# Histone deacetylase 1 (HDAC1), Bos taurus

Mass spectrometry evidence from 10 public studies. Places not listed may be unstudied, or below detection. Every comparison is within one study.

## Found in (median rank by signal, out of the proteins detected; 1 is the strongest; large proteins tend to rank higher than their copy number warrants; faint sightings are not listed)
blastocyst	rank 670 of 2300 (1 study)
rumen epithelium	rank 850 of 3000 (1 study)
myoblasts	rank 1600 of 4800 (1 study)
corpus luteum	rank 1100 of 1700 (1 study)
testis	rank 1700 of 4400 (1 study)
cumulus cells	rank 1200 of 2100 (1 study)
peripheral blood lymphocytes	rank 1200 of 1900 (1 study)
granulosa cells	rank 1900 of 4100 (1 study)
anterior pituitary	rank 2100 of 3800 (1 study)
kidney	rank 3200 of 5200 (1 study)

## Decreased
estrous cycle day 8-12 vs day 5-7 [corpus luteum of German Fleckvieh dairy cows]: 1.9× (n=8)
conventional differentiation medium vs undifferentiated myoblasts in myoblast medium [primary bovine myoblast lines derived from skeletal muscle and expanded in culture]: 1.6× (n=2)